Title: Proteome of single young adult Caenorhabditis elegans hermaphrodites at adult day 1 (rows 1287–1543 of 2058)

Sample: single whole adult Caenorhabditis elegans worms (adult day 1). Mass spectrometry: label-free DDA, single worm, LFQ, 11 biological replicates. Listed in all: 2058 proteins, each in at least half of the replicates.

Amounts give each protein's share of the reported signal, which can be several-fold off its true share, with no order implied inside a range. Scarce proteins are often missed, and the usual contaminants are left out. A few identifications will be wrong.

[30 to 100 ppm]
• 3E324 – WD repeat-containing protein 55 [G5EEZ4]
• AC3.5 – Aminopeptidase-like protein AC3.5 [Q17405]
• acly-1 – Probable ATP-citrate synthase [P53585]
• acox-1.5 – Probable acyl-coenzyme A oxidase acox-1.5 [P34355]
• acs-1 – Fatty Acid CoA Synthetase family [Q9UAV8]
• akap-1 – KH domain-containing protein akap-1 [Q09285]
• alh-7 – Aldedh domain-containing protein [O02266]
• amph-1 – AMPHiphysin homolog [Q21004]
• argn-1 – ARGiNase Homolog [A0A1X7RC97]
• arrd-25 – Arrestin_C domain-containing protein [Q17624]
• arx-1 – Actin-related protein 3 [Q9N4I0]
• arx-2 – Actin-related protein 2 [P53489]
• arx-3 – Actin-related protein 2/3 complex subunit [Q9U1R7]
• arx-6 – Probable actin-related protein 2/3 complex subunit 4 [P58798]
• arx-7 – Actin-related protein 2/3 complex subunit 5 [O61861]
• asp-14 – Peptidase A1 domain-containing protein [Q94271]
• atic-1 – AICAR transformylase/inosine monophosphate cyclohydrolase [Q95QQ4]
• atx-2 – Ataxin-2 homolog [G5ED29]
• B0228.7 – S-methyl-5'-thioadenosine phosphorylase [Q09438]
• B0379.1 – Uncharacterized protein [Q9XU45]
• bbln-1 – Bublin coiled-coil protein [Q18012]
• bpnt-1 – 3(2), 5-BisPhosphate NucleoTidase 1 homolog [Q23493]
• C01B10.11 – DUF7596 domain-containing protein [Q3Y3Z9]
• C01B10.3 – Endonuclease/exonuclease/phosphatase family protein [Q17543]
• C02F5.3 – Uncharacterized GTP-binding protein C02F5.3 [P34280]
• C12D12.1 – IgGFc_binding domain-containing protein [H2KYQ2]
• C18A3.3 – Probable rRNA-processing protein EBP2 homolog [Q09958]
• C18B2.4 – GRAM domain-containing protein [Q18075]
• C25H3.9 – Complex I-SGDH [H2KYV1]
• C29F7.2 – CHK domain-containing protein [O17621]
• C33F10.14 – Semialdhyde_dh domain-containing protein [Q5DX36]
• C39D10.8 – DUF4440 domain-containing protein [H2KYM1]
• C42D4.1 – DUF148 domain-containing protein [Q18577]
• C46G7.2 – Uncharacterized protein [O02141]
• C51E3.9 – Methyltransf_11 domain-containing protein [Q8MQ99]
• cap-1 – F-actin-capping protein subunit alpha [P34685]
• cap-2 – F-actin-capping protein subunit beta [P34686]
• cbs-1 – Cystathionine beta-synthase cbs-1 [G5EFH8]
• cdd-1 – Cytidine deaminase [Q22922]
• cdd-2 – Cytidine deaminase [Q20628]
• cdr-4 – CaDmium Responsive [G5EDZ7]
• cdr-6 – CaDmium Responsive [G5EET3]
• ced-10 – Ras-related protein ced-10 [Q03206]
• CELE_D1054.8 – DeHydrogenases, Short chain [Q18946]
• CELE_F10E7.5 – Ribosome assembly factor mrt4 [Q19302]
• CELE_F17A9.4 – Oxidored_FMN domain-containing protein [O16214]
• CELE_F21D5.1 – Phosphoacetylglucosamine mutase [Q19680]
• CELE_F25H2.4 – MPN domain-containing protein [Q93568]
• CELE_F35G12.12 – 26S proteasome non-ATPase regulatory subunit 5 [Q20058]
• CELE_F38A1.8 – SRP54 domain-containing protein [G4RYA5]
• CELE_F40A3.6 – Uncharacterized protein [O16266]
• CELE_F42C5.9 – PH domain-containing protein [Q20329]
• CELE_F49D11.10 – WD_REPEATS_REGION domain-containing protein [A7DT40]
• CELE_F54D5.4 – DUF19 domain-containing protein [Q20770]
• CELE_F56D3.1 – Apple domain-containing protein [Q20877]
• CELE_F57C2.5 – Adipocyte plasma membrane-associated protein [O62265]
• CELE_H34C03.2 – Ubiquitin carboxyl-terminal hydrolase [Q9TYY8]
• CELE_JC8.2 – WD_REPEATS_REGION domain-containing protein [Q9NAQ2]
• CELE_K01C8.1 – Threonine ammonia-lyase [Q21080]
• CELE_M02H5.8 – 30S ribosomal protein S15 [A0A0K3AVS5]
• CELE_R02F2.9 – RF_PROK_I domain-containing protein [Q95QC2]
• CELE_R07E3.1 – Papain family cysteine protease [Q2L6U9]
• CELE_R07E4.3 – Complex III subunit 8 [Q21817]
• CELE_R102.2 – DUF4440 domain-containing protein [Q21888]
• CELE_R119.3 – DeHydrogenases, Short chain [O61709]
• CELE_R12E2.13 – MIR domain-containing protein [O61793]
• CELE_R186.3 – Signal recognition particle receptor subunit beta [Q22013]
• CELE_R53.5 – Peroxiredoxin-like 2 activated in M-CSF stimulated monocytes [Q22020]
• CELE_T04A8.7 – 1,4-alpha-glucan branching enzyme [Q22137]
• CELE_T24H7.9 – GyrI-like domain-containing protein [Q7JPE4]
• CELE_T28A11.2 – DUF19 domain-containing protein [A5HU97]
• CELE_W04C9.4 – Uncharacterized protein [Q9TZE4]
• CELE_Y38H8A.3 – Protein kinase domain-containing protein [O62426]
• CELE_Y42H9AR.1 – GRASP55_65 domain-containing protein [Q9N3Y1]
• CELE_Y55F3AR.2 – Thioredoxin domain-containing protein [Q9N357]
• CELE_Y55F3BR.6 – SHSP domain-containing protein [Q9N350]
• CELE_Y73F8A.27 – 2Fe-2S ferredoxin-type domain-containing protein [Q9NA32]
• CELE_Y7A5A.1 – Delta(24)-sterol reductase [Q9XVZ2]
• CELE_ZK430.7 – DDB1- and CUL4-associated factor 13 [Q23494]
• col-119 – Col_cuticle_N domain-containing protein [Q18799]
• coq-5 – 2-methoxy-6-polyprenyl-1,4-benzoquinol methylase, mitochondrial [P34666]
• cor-1 – Coronin-like protein cor-1 [Q21624]
• cpi-1 – Cystatin cpi-1 [G5EDZ9]
• cpr-4 – Cathepsin B-like cysteine proteinase 4 [P43508]
• cra-1 – N-terminal acetyltransferase B complex subunit NAA25 homolog [Q21986]
• crn-2 – Cell death-related nuclease 2 [G5EG18]
• csn-3 – COP9 signalosome complex subunit 3 [Q9N425]
• cyc-1 – Cytochrome c domain-containing protein [Q18853]
• cyn-13 – Peptidyl-prolyl cis-trans isomerase E [Q9U2S6]
• cysl-3 – Cysteine synthase 3 [O01592]
• czw-1 – Centromere/kinetochore protein zw10 homolog [Q19642]
• dbn-1 – DreBriN 1/DreBriN-like (Where Drebrin is from Developmentally REgulated BRaIN protein) family homolog [Q9XUT0]
• ddo-2 – D-aspartate oxidase 2 [Q19564]
• ddx-19 – RNA helicase [Q22308]
• dhs-14 – DeHydrogenases, Short chain [Q9N5G3]
• dhs-20 – DeHydrogenases, Short chain [Q20012]
• dhs-21 – L-xylulose reductase [Q21929]
• did-2 – Doa4-Independent Degradation, homologous to yeast Did2 [Q9TXI3]
• dnc-2 – Probable dynactin subunit 2 [Q09248]
• dnj-11 – DnaJ homolog subfamily C member 2 [Q94216]
• dpf-5 – Acylaminoacyl-peptidase [Q9TYX1]
• dpm-1 – Dolichol-phosphate mannosyltransferase subunit 1 [Q9TYJ7]
• ebp-2 – Microtubule End Binding Protein [Q9XXA2]
• ech-2 – Enoyl-CoA Hydratase [Q20184]
• emc-1 – ER membrane protein complex subunit 1 [H2L0C0]
• emc-2 – ER membrane protein complex subunit 2 [O76630]
• eps-8 – Epidermal growth factor receptor pathway substrate 8 splice variant A [G5ED33]
• F07F6.4 – Uncharacterized protein F07F6.4 [Q09531]
• F12F6.7 – Probable DNA polymerase delta small subunit [Q19366]
• F25B5.6 – Putative folylpolyglutamate synthase [Q09509]
• F37F2.2 – Probable signal recognition particle 19 kDa protein [O61749]
• F45G2.8 – Mitochondrial import inner membrane translocase subunit tim-16 [O62250]
• F54D5.7 – Probable glutaryl-CoA dehydrogenase, mitochondrial [Q20772]
• F56F10.1 – Putative serine protease F56F10.1 [P90893]
• fln-2 – FiLamiN (Actin binding protein) homolog [A0A4V0IK09]
• gcs-1 – Glutamate--cysteine ligase [Q20117]
• gei-15 – GEX Interacting protein [G4SI07]
• glb-1 – Globin-like protein [P30627]
• glh-4 – ATP-dependent RNA helicase glh-4 [O76743]
• glrx-21 – Glutaredoxin domain-containing protein [Q9N4P2]
• gpx-5 – Glutathione peroxidase [Q93204]
• grd-3 – Ground-like domain-containing protein [Q9TYW7]
• gsk-3 – Glycogen synthase kinase-3 [Q9U2Q9]
• gsnl-1 – Gelsolin-like protein 1 [Q21253]
• gss-1 – Glutathione synthetase [Q21549]
• haao-1 – 3-hydroxyanthranilate 3,4-dioxygenase [Q19341]
• hint-1 – Histidine triad nucleotide-binding protein 1 [P53795]
• hrpu-2 – Heterogeneous nuclear RibonucleoProtein U [G4SPY1]
• idhg-2 – Isocitrate dehydrogenase [Q95YD8]
• ifet-1 – Translational repressor ifet-1 [Q20898]
• ifp-1 – Intermediate filament protein ifp-1 [Q09501]
• ile-2 – L-type lectin-like domain-containing protein [Q22170]
• imp-2 – Intramembrane protease 2 [P49049]
• isw-1 – Chromatin-remodeling complex ATPase chain isw-1 [P41877]
• K02D10.1 – Putative NipSnap protein K02D10.1 [P34492]
• K12H4.3 – Ribosome biogenesis protein BRX1 homolog [P34524]
• kcc-1 – K+/Cl-Cotransporter [S6FWN4]
• klc-2 – Kinesin light chain [P46822]
• lbp-4 – Fatty acid-binding protein homolog 4 [Q23092]
• let-630 – Small ribosomal subunit protein mS39 [Q9N584]
• lin-53 – Probable histone-binding protein lin-53 [P90916]
• lonp-1 – Lon protease homolog, mitochondrial [O44952]
• lpd-6 – Brix domain-containing protein [O44991]
• lpd-8 – NFU1 iron-sulfur cluster scaffold homolog, mitochondrial [Q21915]
• lsm-6 – Sm domain-containing protein [Q95XN6]
• math-33 – Ubiquitin carboxyl-terminal hydrolase 7 [Q7JKC3]
• mct-3 – MFS domain-containing protein [Q93896]
• mct-4 – MFS domain-containing protein [H2L0E5]
• mec-12 – Tubulin alpha-3 chain [P91910]
• misc-1 – Mitochondrial 2-oxoglutarate/malate carrier protein [P90992]
• mmaa-1 – Methylmalonic aciduria type A homolog, mitochondrial [Q22111]
• mmcm-1 – Probable methylmalonyl-CoA mutase, mitochondrial [Q23381]
• mog-2 – Probable U2 small nuclear ribonucleoprotein A' [Q9BLB6]
• mpst-1 – Putative thiosulfate sulfurtransferase mpst-1 [O17730]
• mrpl-44 – Large ribosomal subunit protein mL44 [P34384]
• mrps-17 – Small ribosomal subunit protein uS17m [Q11189]
• mrps-2 – Mitochondrial Ribosomal Protein, Small [O17004]
• mrps-27 – Ig-like domain-containing protein [G5ECC9]
• mrps-28 – Mitochondrial Ribosomal Protein, Small [Q9XWP0]
• mrps-9 – Small ribosomal subunit protein uS9m [P34388]
• nasp-2 – SHNi-TPR domain-containing protein [O17687]
• nep-22 – NEPrilysin metallopeptidase family [Q22763]
• nkat-3 – Aminotran_1_2 domain-containing protein [Q5FC69]
• npp-10 – Nuclear pore complex protein Nup98-Nup96 [G5EEH9]
• npp-16 – Nuclear pore complex protein npp-16 [Q7K6X4]
• nsf-1 – Vesicle-fusing ATPase [Q94392]
• nspg-13 – Nematode Specific Peptide family [Q95Y28]
• nspg-14 – Nematode Specific Peptide family [Q95Y29]
• ntl-9 – CCR4-NOT transcription complex subunit 9 [Q18224]
• nubp-1 – Cytosolic Fe-S cluster assembly factor NUBP1 homolog [Q93459]
• odr-8 – Ufm1-specific protease [Q94218]
• ogdh-2 – Probable 2-oxoadipate dehydrogenase complex component E1 homolog [Q23629]
• otub-1 – Ubiquitin thioesterase otubain-like [Q9XVR6]
• paic-1 – Probable multifunctional protein ADE2 [Q10457]
• pat-6 – Paralyzed arrest at two-fold protein 6 [O16785]
• pfd-3 – Probable prefoldin subunit 3 [O18054]
• pgam-5 – Serine/threonine-protein phosphatase Pgam5, mitochondrial [Q09422]
• pgl-3 – Guanyl-specific ribonuclease pgl-3 [G5EBV6]
• pid-3 – Protein pid-3 [O76616]
• pinn-4 – Peptidyl-prolyl cis-trans isomerase [Q9NAF9]
• pno-1 – RNA-binding protein pno-1 [O18216]
• pph-5 – Serine/threonine-protein phosphatase 5 [Q9NES8]
• ppm-1.G – Protein phosphatase ppm-1.G [P49595]
• ppm-2 – Probable protein phosphatase 2C T23F11.1 [P49596]
• ppw-1 – Piwi-like protein [Q86NJ8]
• pqn-27 – Prion-like-(Q/N-rich)-domain-bearing protein [O02238]
• pqn-83 – CX domain-containing protein [Q69YZ0]
• prdh-1 – Proline dehydrogenase 1, mitochondrial [O45228]
• prdx-6 – 1-Cys peroxiredoxin [Q8MXT1]
• prg-1 – Piwi-like protein [P90786]
• pyk-2 – Pyruvate kinase [D3YT36]
• ran-2 – Ran GTPase-activating protein 2 [P34342]
• rde-12 – DEAD-box ATP-dependent RNA helicase rde-12 [P90897]
• rmd-3 – Regulator of Microtubule Dynamics [Q17510]
• rml-3 – L-RhaMnose biosynthetic pathway [Q17993]
• rml-4 – NAD(P)-bd_dom domain-containing protein [Q17556]
• rml-5 – NAD(P)-bd_dom domain-containing protein [Q95XM5]
• rnr-1 – Ribonucleoside-diphosphate reductase large subunit [Q03604]
• rpa-1 – Probable replication factor A 73 kDa subunit [Q19537]
• rpac-19 – Probable DNA-directed RNA polymerases I and III subunit RPAC2 [P34476]
• rpia-1 – Probable-ribose 5-phosphate isomerase [P41994]
• rpn-10 – 26S proteasome non-ATPase regulatory subunit 4 [O61742]
• rrsr-1 – Ribosome biogenesis regulatory protein homolog [Q9XVT0]
• sams-3 – Probable S-adenosylmethionine synthase 3 [P50305]
• sco-1 – SCO (Yeast Suppressor of Cytochrome Oxidase deficiency) homolog [Q17557]
• sel-9 – Suppressor/enhancer of lin-12 protein 9 [O17528]
• semo-1 – SELENBP1 ortholog with Methanethiol Oxidase activity [Q9XXF9]
• skpo-3 – ShKT domain-containing protein [Q95QH5]
• slc-25a10 – Mitochondrial dicarboxylate carrier [G5EE96]
• slc-25a18.1 – SLC (SoLute Carrier) homolog [Q93540]
• sma-1 – Spectrin beta chain [G5EBH3]
• smz-1 – Sperm Meiosis PDZ domain containing proteins [Q18167]
• snap-1 – SNAP (Soluble NSF Attachment Protein) homolog [Q18921]
• snb-1 – Synaptobrevin-1 [O02495]
• snrp-200 – U5 small nuclear ribonucleoprotein 200 kDa helicase [Q9U2G0]
• snx-1 – PX domain-containing protein [Q9GYJ9]
• stl-1 – Stomatin-like protein stl-1 [H2FLJ1]
• T03F6.3 – Glucosamine-6-phosphate deaminase [Q9XVJ2]
• T24H10.1 – Putative transcription elongation factor S-II [P52652]
• tag-151 – Pre-rRNA-processing protein TSR1 homolog [Q19329]
• tag-225 – Putative metalloproteinase inhibitor tag-225 [Q21265]
• tag-273 – LIM zinc-binding domain-containing protein [Q86CZ7]
• tbca-1 – Tubulin-specific chaperone A [Q95XR1]
• tbcb-1 – Tubulin-specific chaperone B [Q20728]
• tin-9.1 – Mitochondrial import inner membrane translocase subunit Tim9 [Q17754]
• tmed-3 – GOLD domain-containing protein [O44738]
• tmem-120 – TMEM (Human TransMEMbrane protein) homolog [O76687]
• tofu-6 – Embryonic developmental protein tofu-6 [Q09293]
• top-2 – DNA topoisomerase 2 top-2 [Q23670]
• ttr-44 – TransThyretin-Related family domain [E3W741]
• ttr-45 – TransThyretin-Related family domain [Q2EEM8]
• ttr-46 – Transthyretin-like protein 46 [Q22285]
• twf-2 – TWinFilin actin binding protein homolog [Q20173]
• txdc-9 – Thioredoxin domain-containing protein 9 [Q11183]
• uaf-1 – Splicing factor U2AF 65 kDa subunit [P90978]
• ubxn-2 – UBX domain-containing protein 2 [Q9N2W5]
• ugt-22 – UDP-glucuronosyltransferase [Q9U3Q6]
• ugt-58 – Putative UDP-glucuronosyltransferase ugt-58 [Q20086]
• ugt-62 – UDP-glucuronosyltransferase [Q21603]
• unc-132 – AAA_28 domain-containing protein [A0A168H9Z7]
• unc-32 – V-type proton ATPase 116 kDa subunit a 1 [P30628]
• unc-43 – Calcium/calmodulin-dependent protein kinase type II [O62305]
• usp-5 – Ubiquitin carboxyl-terminal hydrolase [P91502]
• vps-28 – Vacuolar protein sorting-associated protein 28 homolog [Q9NA26]
• W03F9.1 – Zinc finger protein ZPR1 homolog [O16999]
• wrk-1 – Wrapper/Rega-1/Klingon homolog [H2KZN8]
• xpo-1 – Importin N-terminal domain-containing protein [Q23089]
• xpo-2 – Exportin-2 [Q965V4]
• Y47D3A.21 – Density-regulated protein homolog [Q9NAH4]
• Y92H12BL.1 – Threonylcarbamoyladenosine tRNA methylthiotransferase [Q8MXQ7]
• Y92H12BR.3 – Uncharacterized protein Y92H12BR.3 [Q9BPN8]
• ykt-6 – YKT6 (Yeast v-SNARE) homolog [Q9TXZ9]
• ZK1073.1 – Uncharacterized protein ZK1073.1 [O02485]
• ZK1127.4 – Protein BCCIP homolog [Q23402]
• ZK512.2 – Probable ATP-dependent RNA helicase DDX55 homolog [P34640]
• ZK632.4 – Probable mannose-6-phosphate isomerase [P34650]
• zyg-9 – Zygote defective protein 9 [G5EEM5]